# Carbonate-extracted integral membrane proteins of adult mouse forebrain (1 to 243 of 1949)

Total membranes from adult mouse forebrain were washed with sodium carbonate at pH 11, which strips loosely attached proteins and leaves mainly integral membrane proteins. The pellet was solubilized, run briefly on a gel, digested with trypsin and analysed by LC-MS/MS. The study set out to measure ion transporters, especially the plasma membrane Ca2+-ATPases (PMCAs) that pump calcium out of cells.

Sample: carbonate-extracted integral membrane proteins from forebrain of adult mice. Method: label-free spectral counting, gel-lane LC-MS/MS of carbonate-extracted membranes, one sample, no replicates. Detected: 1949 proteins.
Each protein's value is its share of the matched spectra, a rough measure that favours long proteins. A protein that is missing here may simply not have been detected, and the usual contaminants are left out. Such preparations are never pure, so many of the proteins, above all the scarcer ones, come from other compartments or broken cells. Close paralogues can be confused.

| rank | gene | protein id | name | abundance (%) |
| --- | --- | --- | --- | --- |
| 1 | Atp1a1 | Q8VDN2 | Sodium/potassium-transporting ATPase subunit alpha-1 | 1.1 |
| 2 | Atp1a3 | Q6PIC6 | Sodium/potassium-transporting ATPase subunit alpha-3 | 1 |
| 3 | Sptan1 | P16546 | Spectrin alpha chain, non-erythrocytic 1 | 1 |
| 4 | Sptbn1 | Q62261 | Spectrin beta chain, non-erythrocytic 1 | 0.74 |
| 5 | Slc25a4 | P48962 | ADP/ATP translocase 1 | 0.62 |
| 6 | Vdac1 | Q60932 | Non-selective voltage-gated ion channel VDAC1 | 0.59 |
| 7 | Tubb4b | P68372 | Tubulin beta-4B chain | 0.47 |
| 8 | Atp2b2 | Q9R0K7 | Plasma membrane calcium-transporting ATPase 2 | 0.45 |
| 9 | Slc1a2 | P43006 | Excitatory amino acid transporter 2 | 0.43 |
| 10 | Plec | Q9QXS1 | Plectin | 0.43 |
| 11 | Atp5f1b | P56480 | ATP synthase F(1) complex catalytic subunit beta, mitochondrial | 0.43 |
| 12 | Hk1 | P17710 | Hexokinase-1 | 0.42 |
| 13 | Cltc | Q68FD5 | Clathrin heavy chain 1 | 0.41 |
| 14 | Ncam1 | P13595 | Neural cell adhesion molecule 1 | 0.4 |
| 15 | Gnao1 | P18872 | Guanine nucleotide-binding protein G(o) subunit alpha | 0.39 |
| 16 | Atp1a2 | Q6PIE5 | Sodium/potassium-transporting ATPase subunit alpha-2 | 0.39 |
| 17 | Tuba1b | P05213 | Tubulin alpha-1B chain | 0.39 |
| 18 | Cntn1 | P12960 | Contactin-1 | 0.39 |
| 19 | Syt1 | P46096 | Synaptotagmin-1 | 0.38 |
| 20 | Nsf | P46460 | Vesicle-fusing ATPase | 0.37 |
| 21 | Cnp | P16330 | 2',3'-cyclic-nucleotide 3'-phosphodiesterase | 0.37 |
| 22 | Immt | Q8CAQ8 | MICOS complex subunit Mic60 | 0.36 |
| 23 | Atp5f1a | Q03265 | ATP synthase F(1) complex subunit alpha, mitochondrial | 0.35 |
| 24 | Sptbn2 | Q68FG2 | Spectrin beta chain | 0.34 |
| 25 | Dync1h1 | Q9JHU4 | Cytoplasmic dynein 1 heavy chain 1 | 0.34 |
| 26 | Camk2a | P11798 | Calcium/calmodulin-dependent protein kinase type II subunit alpha | 0.33 |
| 27 | Actb | P60710 | Actin, cytoplasmic 1 | 0.3 |
| 28 | Syngap1 | F6SEU4 | Ras/Rap GTPase-activating protein SynGAP | 0.3 |
| 29 | Stxbp1 | O08599 | Syntaxin-binding protein 1 | 0.29 |
| 30 | Opa1 | P58281 | Dynamin-like GTPase OPA1, mitochondrial | 0.29 |
| 31 | Ank2 | Q8C8R3 | Ankyrin-2 | 0.28 |
| 32 | Gapdh | P16858 | Glyceraldehyde-3-phosphate dehydrogenase | 0.27 |
| 33 | Atp2b1 | G5E829 | Plasma membrane calcium-transporting ATPase 1 | 0.27 |
| 34 | Slc25a3 | Q8VEM8 | Solute carrier family 25 member 3 | 0.27 |
| 35 | Dnm1 | P39053 | Dynamin-1 | 0.26 |
| 36 | Atp6v0a1 | Q9Z1G4 | V-type proton ATPase 116 kDa subunit a 1 | 0.26 |
| 37 | Slc25a12 | Q8BH59 | Electrogenic aspartate/glutamate antiporter SLC25A12, mitochondrial | 0.26 |
| 38 | Atp1b1 | P14094 | Sodium/potassium-transporting ATPase subunit beta-1 | 0.26 |
| 39 | Ndufs1 | Q91VD9 | NADH-ubiquinone oxidoreductase 75 kDa subunit, mitochondrial | 0.25 |
| 40 | Hspa8 | P63017 | Heat shock cognate 71 kDa protein | 0.25 |
| 41 | Epb41l3 | Q9WV92 | Band 4.1-like protein 3 | 0.25 |
| 42 | Dlg4 | Q62108 | Disks large homolog 4 | 0.25 |
| 43 | Srcin1 | Q9QWI6 | SRC kinase signaling inhibitor 1 | 0.24 |
| 44 | Gpd2 | Q64521 | Glycerol-3-phosphate dehydrogenase, mitochondrial | 0.24 |
| 45 | Ogdh | Q60597 | 2-oxoglutarate dehydrogenase complex component E1 | 0.24 |
| 46 | Syn1 | O88935 | Synapsin-1 | 0.24 |
| 47 | Snap25 | P60879 | Synaptosomal-associated protein 25 | 0.24 |
| 48 | Plp1 | P60202 | Myelin proteolipid protein | 0.23 |
| 49 | Aco2 | Q99KI0 | Aconitate hydratase, mitochondrial | 0.23 |
| 50 | Slc12a5 | Q91V14 | Solute carrier family 12 member 5 | 0.23 |
| 51 | Myo5a | Q99104 | Unconventional myosin-Va | 0.22 |
| 52 | Atp2a2 | O55143 | Sarcoplasmic/endoplasmic reticulum calcium ATPase 2 | 0.22 |
| 53 | Gria2 | P23819 | Glutamate receptor 2 | 0.22 |
| 54 | Atp6v1a | P50516 | V-type proton ATPase catalytic subunit A | 0.22 |
| 55 | Uqcrc1 | Q9CZ13 | Cytochrome b-c1 complex subunit 1, mitochondrial | 0.22 |
| 56 | Tomm70 | Q9CZW5 | Mitochondrial import receptor subunit TOM70 | 0.22 |
| 57 | Itpr1 | P11881 | Inositol 1,4,5-trisphosphate-gated calcium channel ITPR1 | 0.22 |
| 58 | Dpysl2 | O08553 | Dihydropyrimidinase-related protein 2 | 0.22 |
| 59 | Mbp | P04370 | Myelin basic protein | 0.21 |
| 60 | Nfasc | Q810U3 | Neurofascin | 0.21 |
| 61 | Acsl6 | Q91WC3 | Long-chain-fatty-acid--CoA ligase 6 | 0.21 |
| 62 | Hspd1 | P63038 | 60 kDa heat shock protein, mitochondrial | 0.21 |
| 63 | Stx1a | O35526 | Syntaxin-1A | 0.21 |
| 64 | Aldoa | P05064 | Fructose-bisphosphate aldolase A | 0.2 |
| 65 | Slc4a4 | O88343 | Electrogenic sodium bicarbonate cotransporter 1 | 0.19 |
| 66 | Atp2b4 | Q6Q477 | Plasma membrane calcium-transporting ATPase 4 | 0.19 |
| 67 | Hspa5 | P20029 | Endoplasmic reticulum chaperone BiP | 0.19 |
| 68 | Gnb2 | P62880 | Guanine nucleotide-binding protein G(I)/G(S)/G(T) subunit beta-2 | 0.19 |
| 69 | Slc1a3 | P56564 | Excitatory amino acid transporter 1 | 0.19 |
| 70 | Plxna1 | P70206 | Plexin-A1 | 0.19 |
| 71 | Ptprd | Q64487 | Receptor-type tyrosine-protein phosphatase delta | 0.19 |
| 72 | Ndufs2 | Q91WD5 | NADH dehydrogenase [ubiquinone] iron-sulfur protein 2, mitochondrial | 0.19 |
| 73 | Gap43 | P06837 | Neuromodulin | 0.19 |
| 74 | Dpp6 | Q9Z218 | A-type potassium channel modulatory protein DPP6 | 0.19 |
| 75 | Pkm | P52480 | Pyruvate kinase PKM | 0.19 |
| 76 | Nefm | P08553 | Neurofilament medium polypeptide | 0.19 |
| 77 | Got2 | P05202 | Aspartate aminotransferase, mitochondrial | 0.18 |
| 78 | Map6 | Q7TSJ2 | Microtubule-associated protein 6 | 0.18 |
| 79 | Gprin1 | Q3UNH4 | G protein-regulated inducer of neurite outgrowth 1 | 0.18 |
| 80 | Rtn4 | Q99P72 | Reticulon-4 | 0.18 |
| 81 | Septin7 | O55131 | Septin-7 | 0.18 |
| 82 | Pde2a | Q922S4 | cGMP-dependent 3',5'-cyclic phosphodiesterase | 0.18 |
| 83 | Slc4a10 | Q5DTL9 | Sodium-driven chloride bicarbonate exchanger | 0.17 |
| 84 | Bsn | O88737 | Protein bassoon | 0.17 |
| 85 | Gpr158 | Q8C419 | Metabotropic glycine receptor | 0.17 |
| 86 | Ap2b1 | Q9DBG3 | AP-2 complex subunit beta | 0.17 |
| 87 | Gnai2 | P08752 | Guanine nucleotide-binding protein G(i) subunit alpha-2 | 0.17 |
| 88 | Dlg2 | Q91XM9 | Disks large homolog 2 | 0.17 |
| 89 | Afg3l2 | Q8JZQ2 | Mitochondrial inner membrane m-AAA protease component AFG3L2 | 0.17 |
| 90 | Stx1b | P61264 | Syntaxin-1B | 0.17 |
| 91 | Atp5pb | Q9CQQ7 | ATP synthase peripheral stalk subunit b, mitochondrial | 0.17 |
| 92 | Camk2b | P28652 | Calcium/calmodulin-dependent protein kinase type II subunit beta | 0.17 |
| 93 | Ckb | Q04447 | Creatine kinase B-type | 0.17 |
| 94 | Gls | D3Z7P3 | Glutaminase kidney isoform, mitochondrial | 0.17 |
| 95 | Canx | P35564 | Calnexin | 0.17 |
| 96 | Grin1 | P35438 | Glutamate receptor ionotropic, NMDA 1 | 0.16 |
| 97 | Cacna2d1 | O08532 | Voltage-dependent calcium channel subunit alpha-2/delta-1 | 0.16 |
| 98 | Nrxn1 | Q9CS84 | Neurexin-1 | 0.16 |
| 99 | Slc25a5 | P51881 | ADP/ATP translocase 2 | 0.16 |
| 100 | Ncam2 | O35136 | Neural cell adhesion molecule 2 | 0.16 |
| 101 | Ap2a2 | P17427 | AP-2 complex subunit alpha-2 | 0.16 |
| 102 | Hspa9 | P38647 | Stress-70 protein, mitochondrial | 0.16 |
| 103 | Atp8a1 | P70704 | Phospholipid-transporting ATPase IA | 0.16 |
| 104 | Ctnna2 | Q61301 | Catenin alpha-2 | 0.16 |
| 105 | Ndufa9 | Q9DC69 | NADH dehydrogenase [ubiquinone] 1 alpha subcomplex subunit 9, mitochondrial | 0.16 |
| 106 | Ndufv1 | Q91YT0 | NADH dehydrogenase [ubiquinone] flavoprotein 1, mitochondrial | 0.16 |
| 107 | Lrrc7 | Q80TE7 | Leucine-rich repeat-containing protein 7 | 0.15 |
| 108 | Cs | Q9CZU6 | Citrate synthase, mitochondrial | 0.15 |
| 109 | Rab3a | P63011 | Ras-related protein Rab-3A | 0.15 |
| 110 | Cntnap2 | Q9CPW0 | Contactin-associated protein-like 2 | 0.15 |
| 111 | Atp2b3 | Q0VF55 | Calcium-transporting ATPase | 0.15 |
| 112 | Cntnap1 | O54991 | Contactin-associated protein 1 | 0.15 |
| 113 | Uqcrc2 | Q9DB77 | Cytochrome b-c1 complex subunit 2, mitochondrial | 0.15 |
| 114 | Letm1 | Q9Z2I0 | Mitochondrial proton/calcium exchanger protein | 0.15 |
| 115 | Shank3 | Q4ACU6 | SH3 and multiple ankyrin repeat domains protein 3 | 0.15 |
| 116 | Glud1 | P26443 | Glutamate dehydrogenase 1, mitochondrial | 0.15 |
| 117 | Sdha | Q8K2B3 | Succinate dehydrogenase [ubiquinone] flavoprotein subunit, mitochondrial | 0.15 |
| 118 | Plxna4 | Q80UG2 | Plexin-A4 | 0.15 |
| 119 | Ndufa10 | Q99LC3 | NADH dehydrogenase [ubiquinone] 1 alpha subcomplex subunit 10, mitochondrial | 0.15 |
| 120 | Slc8a2 | Q8K596 | Sodium/calcium exchanger 2 | 0.15 |
| 121 | Atp6v1b2 | P62814 | V-type proton ATPase subunit B, brain isoform | 0.14 |
| 122 | Plcb1 | Q9Z1B3 | 1-phosphatidylinositol 4,5-bisphosphate phosphodiesterase beta-1 | 0.14 |
| 123 | Slc3a2 | P10852 | Amino acid transporter heavy chain SLC3A2 | 0.14 |
| 124 | Mdh2 | P08249 | Malate dehydrogenase, mitochondrial | 0.14 |
| 125 | Alcam | Q61490 | CD166 antigen | 0.14 |
| 126 | Synj1 | Q8CHC4 | Synaptojanin-1 | 0.14 |
| 127 | Scn2a | B1AWN6 | Sodium channel protein type 2 subunit alpha | 0.14 |
| 128 | Nefl | P08551 | Neurofilament light polypeptide | 0.14 |
| 129 | Sv2a | Q9JIS5 | Synaptic vesicle glycoprotein 2A | 0.14 |
| 130 | Ctnnb1 | Q02248 | Catenin beta-1 | 0.14 |
| 131 | Dpp10 | Q6NXK7 | Inactive dipeptidyl peptidase 10 | 0.14 |
| 132 | Nrxn3 | Q6P9K9 | Neurexin-3 | 0.14 |
| 133 | Rab14 | Q91V41 | Ras-related protein Rab-14 | 0.14 |
| 134 | Septin8 | Q8CHH9 | Septin-8 | 0.14 |
| 135 | Ckmt1 | P30275 | Creatine kinase U-type, mitochondrial | 0.14 |
| 136 | Gria3 | Q9Z2W9 | Glutamate receptor 3 | 0.14 |
| 137 | Slc17a7 | Q3TXX4 | Vesicular glutamate transporter 1 | 0.14 |
| 138 | Rtn3 | Q9ES97 | Reticulon-3 | 0.14 |
| 139 | Tubb2a | Q7TMM9 | Tubulin beta-2A chain | 0.14 |
| 140 | Pfkm | P47857 | ATP-dependent 6-phosphofructokinase, muscle type | 0.14 |
| 141 | Vdac2 | Q60930 | Non-selective voltage-gated ion channel VDAC2 | 0.14 |
| 142 | Sv2b | Q8BG39 | Synaptic vesicle glycoprotein 2B | 0.14 |
| 143 | Ap2a1 | P17426 | AP-2 complex subunit alpha-1 | 0.14 |
| 144 | Syn2 | Q64332 | Synapsin-2 | 0.13 |
| 145 | Septin5 | Q9Z2Q6 | Septin-5 | 0.13 |
| 146 | Pdha1 | P35486 | Pyruvate dehydrogenase E1 component subunit alpha, somatic form, mitochondrial | 0.13 |
| 147 | Nptn | P97300 | Neuroplastin | 0.13 |
| 148 | Hsp90ab1 | P11499 | Heat shock protein HSP 90-beta | 0.13 |
| 149 | Idh3b | Q91VA7 | Isocitrate dehydrogenase | 0.13 |
| 150 | Acat1 | Q8QZT1 | Acetyl-CoA acetyltransferase, mitochondrial | 0.13 |
| 151 | Gpi | P06745 | Glucose-6-phosphate isomerase | 0.13 |
| 152 | Sirpa | P97797 | Tyrosine-protein phosphatase non-receptor type substrate 1 | 0.13 |
| 153 | Ina | P46660 | Alpha-internexin | 0.13 |
| 154 | Ap2m1 | P84091 | AP-2 complex subunit mu | 0.12 |
| 155 | Hspa12a | Q8K0U4 | Heat shock 70 kDa protein 12A | 0.12 |
| 156 | Nrcam | Q810U4 | Neuronal cell adhesion molecule | 0.12 |
| 157 | Slc25a11 | Q9CR62 | Mitochondrial 2-oxoglutarate/malate carrier protein | 0.12 |
| 158 | Grin2b | Q01097 | Glutamate receptor ionotropic, NMDA 2B | 0.12 |
| 159 | Flot2 | Q60634 | Flotillin-2 | 0.12 |
| 160 | Ptprs | B0V2N1 | Receptor-type tyrosine-protein phosphatase S | 0.12 |
| 161 | Abat | P61922 | 4-aminobutyrate aminotransferase, mitochondrial | 0.12 |
| 162 | Tubb3 | Q9ERD7 | Tubulin beta-3 chain | 0.12 |
| 163 | L1cam | P11627 | Neural cell adhesion molecule L1 | 0.12 |
| 164 | Flot1 | O08917 | Flotillin-1 | 0.12 |
| 165 | Epha4 | Q03137 | Ephrin type-A receptor 4 | 0.12 |
| 166 | Atl1 | Q8BH66 | Atlastin-1 | 0.12 |
| 167 | Nnt | Q61941 | NAD(P) transhydrogenase, mitochondrial | 0.12 |
| 168 | Dlat | Q8BMF4 | Dihydrolipoyllysine-residue acetyltransferase component of pyruvate dehydrogenase complex, mitochondrial | 0.12 |
| 169 | Pgk1 | P09411 | Phosphoglycerate kinase 1 | 0.12 |
| 170 | Gnb1 | P62874 | Guanine nucleotide-binding protein G(I)/G(S)/G(T) subunit beta-1 | 0.12 |
| 171 | Cadm2 | Q8BLQ9 | Cell adhesion molecule 2 | 0.12 |
| 172 | Psd3 | Q2PFD7 | PH and SEC7 domain-containing protein 3 | 0.12 |
| 173 | Grm3 | Q9QYS2 | Metabotropic glutamate receptor 3 | 0.12 |
| 174 | Glul | P15105 | Glutamine synthetase | 0.12 |
| 175 | Pc | Q05920 | Pyruvate carboxylase, mitochondrial | 0.12 |
| 176 | Rab2a | P53994 | Ras-related protein Rab-2A | 0.12 |
| 177 | Gfap | P03995 | Glial fibrillary acidic protein | 0.12 |
| 178 | Vapa | Q9WV55 | Vesicle-associated membrane protein-associated protein A | 0.11 |
| 179 | Uba1 | Q02053 | Ubiquitin-like modifier-activating enzyme 1 | 0.11 |
| 180 | Adam22 | Q9R1V6 | Disintegrin and metalloproteinase domain-containing protein 22 | 0.11 |
| 181 | Iqsec2 | Q5DU25 | IQ motif and SEC7 domain-containing protein 2 | 0.11 |
| 182 | Atp5f1c | Q91VR2 | ATP synthase F(1) complex subunit gamma, mitochondrial | 0.11 |
| 183 | Cyc1 | Q9D0M3 | Cytochrome c1, heme protein, mitochondrial | 0.11 |
| 184 | Pde10a | Q8CA95 | cAMP and cAMP-inhibited cGMP 3',5'-cyclic phosphodiesterase 10A | 0.11 |
| 185 | Kcnab2 | P62482 | Voltage-gated potassium channel subunit beta-2 | 0.11 |
| 186 | Mtco2 | P00405 | Cytochrome c oxidase subunit 2 | 0.11 |
| 187 | Eno1 | P17182 | Alpha-enolase | 0.11 |
| 188 | Akap5 | D3YVF0 | A-kinase anchor protein 5 | 0.11 |
| 189 | Pdhb | Q9D051 | Pyruvate dehydrogenase E1 component subunit beta, mitochondrial | 0.11 |
| 190 | Cox4i1 | P19783 | Cytochrome c oxidase subunit 4 isoform 1, mitochondrial | 0.11 |
| 191 | Eef1a1 | P10126 | Elongation factor 1-alpha 1 | 0.11 |
| 192 | Slc12a2 | P55012 | Solute carrier family 12 member 2 | 0.11 |
| 193 | Idh3a | Q9D6R2 | Isocitrate dehydrogenase [NAD] subunit alpha, mitochondrial | 0.11 |
| 194 | Prkcg | P63318 | Protein kinase C gamma type | 0.11 |
| 195 | Gnaz | O70443 | Guanine nucleotide-binding protein G(z) subunit alpha | 0.11 |
| 196 | Nckap1 | P28660 | Nck-associated protein 1 | 0.11 |
| 197 | Slc8a1 | P70414 | Sodium/calcium exchanger 1 | 0.11 |
| 198 | Sfxn3 | Q91V61 | Sideroflexin-3 | 0.11 |
| 199 | Atp5pd | Q9DCX2 | ATP synthase peripheral stalk subunit d, mitochondrial | 0.1 |
| 200 | Icam5 | Q60625 | Intercellular adhesion molecule 5 | 0.1 |
| 201 | Crmp1 | P97427 | Dihydropyrimidinase-related protein 1 | 0.1 |
| 202 | Gk | Q64516 | Glycerol kinase | 0.1 |
| 203 | Gnas | Q6R0H7 | Guanine nucleotide-binding protein G(s) subunit alpha isoforms XLas | 0.1 |
| 204 | Sacm1l | Q9EP69 | Phosphatidylinositol-3-phosphatase SAC1 | 0.1 |
| 205 | Atp6v0d1 | P51863 | V-type proton ATPase subunit d 1 | 0.1 |
| 206 | Oxct1 | Q9D0K2 | Succinyl-CoA:3-ketoacid coenzyme A transferase 1, mitochondrial | 0.1 |
| 207 | Ppp2r1a | Q76MZ3 | Serine/threonine-protein phosphatase 2A 65 kDa regulatory subunit A alpha isoform | 0.1 |
| 208 | Rpn1 | Q91YQ5 | Dolichyl-diphosphooligosaccharide--protein glycosyltransferase subunit 1 | 0.1 |
| 209 | Vdac3 | Q60931 | Non-selective voltage-gated ion channel VDAC3 | 0.1 |
| 210 | Phb2 | O35129 | Prohibitin-2 | 0.1 |
| 211 | Mpp2 | Q9WV34 | MAGUK p55 subfamily member 2 | 0.1 |
| 212 | Por | P37040 | NADPH--cytochrome P450 reductase | 0.1 |
| 213 | Ndufs3 | Q9DCT2 | NADH dehydrogenase [ubiquinone] iron-sulfur protein 3, mitochondrial | 0.1 |
| 214 | Sfxn1 | Q99JR1 | Sideroflexin-1 | 0.1 |
| 215 | Gpm6a | P35802 | Neuronal membrane glycoprotein M6-a | 0.1 |
| 216 | Cadm3 | Q99N28 | Cell adhesion molecule 3 | 0.1 |
| 217 | Uqcrb | Q9D855 | Cytochrome b-c1 complex subunit 7 | 0.1 |
| 218 | Cacna2d3 | Q9Z1L5 | Voltage-dependent calcium channel subunit alpha-2/delta-3 | 0.099 |
| 219 | Prkar2b | P31324 | cAMP-dependent protein kinase type II-beta regulatory subunit | 0.099 |
| 220 | Lsamp | Q8BLK3 | Limbic system-associated membrane protein | 0.099 |
| 221 | Ctnnd2 | O35927 | Catenin delta-2 | 0.099 |
| 222 | Maob | Q8BW75 | Amine oxidase [flavin-containing] B | 0.099 |
| 223 | Cand1 | Q6ZQ38 | Cullin-associated NEDD8-dissociated protein 1 | 0.099 |
| 224 | Epb41l2 | O70318 | Band 4.1-like protein 2 | 0.099 |
| 225 | Atp6v1c1 | Q9Z1G3 | V-type proton ATPase subunit C 1 | 0.099 |
| 226 | Camkv | Q3UHL1 | CaM kinase-like vesicle-associated protein | 0.099 |
| 227 | Basp1 | Q91XV3 | Brain acid soluble protein 1 | 0.099 |
| 228 | Slc25a22 | Q9D6M3 | Mitochondrial glutamate carrier 1 | 0.099 |
| 229 | Gria1 | P23818 | Glutamate receptor 1 | 0.096 |
| 230 | Pdia3 | P27773 | Protein disulfide-isomerase A3 | 0.096 |
| 231 | Ywhaz | P63101 | 14-3-3 protein zeta/delta | 0.096 |
| 232 | Adgrl1 | Q80TR1 | Adhesion G protein-coupled receptor L1 | 0.096 |
| 233 | Stxbp5l | Q5DQR4 | Syntaxin-binding protein 5-like | 0.096 |
| 234 | Rab1a | P62821 | Ras-related protein Rab-1A | 0.096 |
| 235 | Rhoa | Q9QUI0 | Transforming protein RhoA | 0.096 |
| 236 | Adcy5 | P84309 | Adenylate cyclase type 5 | 0.096 |
| 237 | Vcp | Q01853 | Transitional endoplasmic reticulum ATPase | 0.096 |
| 238 | Atad3a | Q925I1 | ATPase family AAA domain-containing protein 3A | 0.096 |
| 239 | Mfn2 | Q80U63 | Mitofusin-2 | 0.096 |
| 240 | Ckap4 | Q8BMK4 | Cytoskeleton-associated protein 4 | 0.096 |
| 241 | Tufm | Q8BFR5 | Elongation factor Tu, mitochondrial | 0.096 |
| 242 | Dld | O08749 | Dihydrolipoyl dehydrogenase, mitochondrial | 0.096 |
| 243 | Efr3b | Q6ZQ18 | Protein EFR3 homolog B | 0.096 |

Na+/K+-ATPase alpha-1 and the neuron-specific alpha-3 lead the list, followed by spectrins and other abundant proteins. The glutamate transporter EAAT2 and synaptic proteins such as synaptotagmin-1, SNAP25 and PSD-95 also appear. The calcium pump PMCA2 (Atp2b2) ranks above PMCA1 (Atp2b1). Spectrins, tubulin and mitochondrial carriers are still abundant, so the carbonate wash enriched integral proteins without removing everything else.